# Sep15_SelM domain-containing protein (Y76B12C.3a) in Caenorhabditis elegans

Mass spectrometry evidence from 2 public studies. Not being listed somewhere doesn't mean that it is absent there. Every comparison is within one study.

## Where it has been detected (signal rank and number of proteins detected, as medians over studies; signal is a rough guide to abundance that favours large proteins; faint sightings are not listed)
• whole body	no. 1600 of 5800 (2 studies, 1200 to 1900)
• L4 larva	no. 2000 of 6000 (1 study)

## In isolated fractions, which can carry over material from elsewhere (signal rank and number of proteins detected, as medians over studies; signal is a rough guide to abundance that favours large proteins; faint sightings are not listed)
• L4 larva, mitochondria	no. 580 of 5900 (1 study)